== MMP0914 (Conserved hypothetical archaeal protein) in Methanococcus maripaludis ==

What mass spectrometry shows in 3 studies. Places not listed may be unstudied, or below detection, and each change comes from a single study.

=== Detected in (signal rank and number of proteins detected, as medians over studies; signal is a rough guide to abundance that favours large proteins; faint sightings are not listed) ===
cultured cells [no. 390 of 730 (3 studies, 380 to 480)]
cultured cells (Methanococcus maripaludis with Desulfovibrio vulgaris) [no. 1500 of 3000 (1 study)]

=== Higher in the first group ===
HR2 coculture sample 1000 vs ancestral coculture, in syntrophic coculture of Methanococcus maripaludis and Desulfovibrio vulgaris: 4.1-fold (n=5)